Title: Zfyve1 – Zinc finger FYVE domain-containing protein 1 in Mus musculus

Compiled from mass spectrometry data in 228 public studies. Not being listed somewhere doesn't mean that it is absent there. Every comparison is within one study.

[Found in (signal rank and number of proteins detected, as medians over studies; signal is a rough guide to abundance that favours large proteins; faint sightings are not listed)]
* fetal liver HSPCs — #740 of 3800 (1 study)
* cortical astrocytes — #1900 of 6500 (1 study)
* olfactory bulb — #1600 of 4800 (2 studies, 1100 to 2200)
* thalamus — #2400 of 8800 (1 study)
* podocytes — #2300 of 7400 (1 study)
* frontal cortex — #2000 of 5400 (2 studies, 1900 to 2100)
* B16-F10 cells — #2400 of 7400 (1 study)
* hepatocytes — #2600 of 7600 (3 studies, 1500 to 3100)
* prefrontal cortex — #2500 of 6200 (3 studies, 2000 to 2600)
* brain — #2500 of 6000 (27 studies, middle half 2100 to 3000)
* cerebral cortex — #2600 of 6600 (9 studies, middle half 2100 to 3100)
* nucleus accumbens — #2400 of 5400 (1 study)
* striatum — #2500 of 5700 (7 studies, 1300 to 3800)
* hippocampus — #2400 of 5100 (24 studies, middle half 1900 to 3100)
* dentate gyrus — #2400 of 4700 (1 study)
* colon epithelial cells — #2900 of 7300 (2 studies, 2500 to 3400)
* retina — #2500 of 5400 (6 studies, 1400 to 5300)
* pericytes — #2500 of 5000 (1 study)
* liver — #2600 of 5600 (49 studies, middle half 2200 to 2900)
* forebrain — #3200 of 7600 (1 study)
* visceral adipose tissue — #3500 of 8700 (1 study)
* N9 microglia — #3000 of 6300 (1 study)
* NSC-34 cells — #3100 of 6300 (1 study)
* glomeruli — #3800 of 9700 (1 study)
* cultured hippocampal neurons — #2600 of 4400 (1 study)
* pancreatic islets — #3600 of 8400 (3 studies, 3600 to 5100)
* subcutaneous adipose tissue — #3700 of 8700 (1 study)
* corpus callosum — #2900 of 5100 (2 studies, 2800 to 2900)
* neural retina — #3200 of 6200 (2 studies, 3100 to 3200)
* hypothalamus — #3200 of 6300 (5 studies, 1300 to 3600)
* cerebellum — #3200 of 6300 (6 studies, 2500 to 4100)
* kidney — #3400 of 7000 (8 studies, middle half 3000 to 4700)
* ML-1 cells — #3400 of 7000 (1 study)
* midbrain — #2900 of 5100 (1 study)
* liver sinusoidal endothelial cells — #3400 of 6500 (1 study)
* cortical neurons — #3500 of 6900 (3 studies, 3000 to 4500)
* brown adipose tissue — #3800 of 7900 (1 study)
* lung fibroblasts — #3700 of 7100 (1 study)
* Ba/F3 cells — #3400 of 5700 (1 study)
* fibroblasts — #4100 of 7900 (1 study)
* cortical neurons (Mus musculus with West Nile virus) — #3200 of 4800 (1 study)
* hippocampal neurons — #3900 of 7300 (2 studies, 3700 to 4200)
* colon epithelium (Mus musculus with Citrobacter rodentium) — #3700 of 6300 (1 study)
* bone marrow-derived macrophages — #4100 of 7800 (3 studies, 2600 to 5100)
* lung adenocarcinoma cells — #3500 of 5500 (1 study)
* embryo head — #4100 of 7400 (1 study)
* spinal cord stem cell cultures — #4200 of 7700 (1 study)
* CD4+ T cells — #4000 of 7100 (1 study)
* cortex — #3500 of 5400 (2 studies, 2800 to 4300)
* cancer-associated fibroblasts — #3600 of 5500 (1 study)
* embryonic stem cells — #4100 of 6800 (4 studies, 2800 to 4800)
* mast cells — #4000 of 6600 (1 study)
* spleen — #4500 of 7800 (6 studies, 2800 to 5600)
* NIH-3T3 cells — #4200 of 6800 (1 study)
* macrophages — #3800 of 5500 (2 studies, 3700 to 3800)
* spermatogonia — #3900 of 5900 (2 studies, 2900 to 4900)
* embryonic fibroblasts — #4600 of 7600 (6 studies, 3000 to 6000)
* gonadal white adipocytes — #4600 of 7600 (1 study)
* colon — #5000 of 8700 (2 studies, 3200 to 6800)
* thymus — #4700 of 7900 (2 studies, 4400 to 5100)
* C2C12 cells — #4500 of 7200 (1 study)
* primary neurons — #5200 of 9200 (1 study)
* kidney glomerulus — #5100 of 8800 (1 study)
* microglia — #4300 of 6300 (1 study)
* heart — #4500 of 6800 (2 studies, 4000 to 5000)
* CD8+ T cells — #4600 of 7100 (2 studies, 4400 to 4800)
* posterior presomitic mesoderm — #4900 of 7800 (1 study)
* testis — #4700 of 7200 (3 studies, 1900 to 5800)
* thoracic aorta — #4900 of 7900 (1 study)
* spinal cord macrophages — #5100 of 8400 (1 study)
* anterior presomitic mesoderm — #4900 of 7800 (1 study)
* spermatocytes — #4700 of 7000 (1 study)
* somites — #5000 of 7800 (1 study)
* hepatoma cells — #5400 of 8600 (1 study)
* IMG microglial cells — #5200 of 8100 (1 study)
* lung — #4900 of 7000 (7 studies, 3100 to 5400)
* stomach — #5300 of 8000 (2 studies, 5300 to 5400)
* MIN6 cells — #5500 of 8300 (1 study)
* BV-2 cells — #5400 of 8100 (1 study)

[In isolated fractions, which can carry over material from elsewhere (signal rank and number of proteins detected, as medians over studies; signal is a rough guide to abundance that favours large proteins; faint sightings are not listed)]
* cerebral cortex, synaptoneurosomes — #1700 of 8600 (1 study)

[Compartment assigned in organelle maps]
* cytoplasm (UniProt gives Golgi and endoplasmic reticulum) — liver

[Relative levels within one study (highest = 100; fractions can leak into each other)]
* liver 100, brain 94, kidney 52
* brain 100, liver 92, kidney 56
* brain 100, liver 51, spleen 34, kidney 33, down to subcutaneous white adipose tissue 27

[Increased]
* 4 weeks vs 1 week of age — brain of C57BL/6J mice — 2× (n=9)
* 24 h of epiblast-like cell induction vs untreated — mouse embryonic stem cells (E14TG2a) differentiated towards epiblast-like cells — 1.9× (n=4)
* 48 h of epiblast-like cell induction vs untreated — mouse embryonic stem cells (E14TG2a) differentiated towards epiblast-like cells — 1.9× (n=4)
* Ctu1 knockout vs control, both with 50 nM rapamycin — mouse EPP2 pancreatic cancer cells with doxycycline-induced Cas9 — 1.7× (n=5)
* Elp3 knockout vs control, both with 50 nM rapamycin — mouse EPP2 pancreatic cancer cells with doxycycline-induced Cas9 — 1.5× (n=5)
* 50 nM rapamycin (40 h) vs DMSO in Ctu1 knockout cells — mouse EPP2 pancreatic cancer cells with doxycycline-induced Cas9 — 2× (n=5)
* 50 nM rapamycin (40 h) vs DMSO in Elp3 knockout cells — mouse EPP2 pancreatic cancer cells with doxycycline-induced Cas9 — 1.7× (n=5)
* day 4 neutrophils vs day 0 progenitors, control cells — neutrophils differentiated from mouse Hoxb8 cells for 4 days vs mouse Hoxb8 cell-derived progenitors, before differentiation — 3.4× (n=3)
* treated vs untreated — ileum of mice — 1.6× (n=8)
* 4 weeks vs 1 week of age — liver of C57BL/6J mice — 1.7× (n=10)
* tirapazamine-resistant subline (kept in 5 µM tirapazamine) vs parental line — mouse MH22a hepatoma cells — 1.5× (n=3)
* beta-cell Vps41 knockout vs floxed control — pancreatic islets of female mice — 2× (n=3)
* Psmb7 knockout vs ROSA control knockout, both stimulated with LPS — RAW264.7-Dox-Cas9 mouse macrophage cells with Cas9 induced by doxycycline — 1.5× (n=3)
* NHWD870 (4 mg/kg, 3 weeks) vs untreated — testis of six-week-old male C57 mice — 1.3× (n=3)

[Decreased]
* activated vs naive — primary B cells from mouse lymph nodes — 3.4× (n=3)
* LPS and IL-4 (24 h) vs naive — CD19+ B cells sorted from lymph nodes of adult C57BL/6 mice — 1.5× (n=3)
* anti-IgM (40 h) vs naive — B cells purified from lymph nodes of adult C57BL/6 mice — 1.8× (n=3)
* anti-IgM + anti-CD40 (40 h) vs naive — B cells purified from lymph nodes of adult C57BL/6 mice — 1.8× (n=3)
* anti-IgM + anti-CD40 + IL-4 (40 h) vs naive — B cells purified from lymph nodes of adult C57BL/6 mice — 1.8× (n=3)
* wild-type C. rodentium-attached cells (6 dpi) vs uninfected — EpCAM+ colonic epithelial cells sorted from distal colon of C57BL/6 mice — 2.7× (n=3)
* CRM12 C. rodentium-attached cells (6 dpi) vs uninfected — EpCAM+ colonic epithelial cells sorted from distal colon of C57BL/6 mice — 2.2× (n=3)
* CYLD-deficient vs wild-type, day 4 of reprogramming — mouse embryonic fibroblasts and early iPSC colonies during reprogramming with Yamanaka factors — quantified only in WT day 4 (n=3)
* 96 h vs 0 h — mouse embryonic stem cell-derived gastruloids — quantified only in 0 h (n=3)
* Pam3CSK4 priming then transfected lipid IVa vs untreated — immortalized bone-marrow-derived macrophages from mice — quantified only in Untreated (n=3)
* wild-type Citrobacter rodentium infection vs uninfected — intestinal epithelial cells isolated from the colon of mice — 1.5× (n=2)
* liver-specific Lonp1 knockout vs wild type — liver of mice — 1.8× (n=3)
* Ndufs4 knockout vs non-targeting control — allograft tumors of mouse melanoma cells grown in C57BL/6 mice — 1.6× (n=4)
* 4F mini-oocytes (day 21) vs in vivo fully grown oocytes — oocyte-like cells (mini-oocytes) induced in culture from mouse embryonic stem cells vs fully grown oocytes collected from ovaries of mice — 1.5× (n=3)

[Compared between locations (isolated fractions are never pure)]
* dorsal spinal cord vs dorsal root ganglia — Mus musculus — 3.1× higher (n=6)
* kidney vs brain — Mus musculus — 1.8× lower (n=2)
* kidney vs liver, ZT4 — Mus musculus nuclear extract — 2.5× lower (n=3)
* kidney vs liver, ZT7 — Mus musculus nuclear extract — 3.2× lower (n=3)
* kidney vs liver, ZT10 — Mus musculus nuclear extract — 2× lower (n=3)
* lung vs liver, ZT7 — Mus musculus nuclear extract — 3× lower (n=3)
* lung vs liver, ZT10 — Mus musculus nuclear extract — 2× lower (n=3)

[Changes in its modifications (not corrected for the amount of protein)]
* S129 phosphorylation (Q810J8): human ULK1 re-expression vs vector control, both starved in HBSS — ULK1/ULK2 double knockout mouse embryonic fibroblasts — 6.6× higher (n=5)
* S129 phosphorylation (Q810J8): high KCl (56 mM, 5 min) vs low KCl (5.6 mM, 5 min) — cultured hippocampal neurons from mouse embryos (DIV21) — 1.9× higher (n=4)
* S129 phosphorylation (Q810J8): AgRP neuron-activating transgene vs control genotype, both with intact Npy, 4 h stimulation — liver of mice — 1.9× higher (n=6)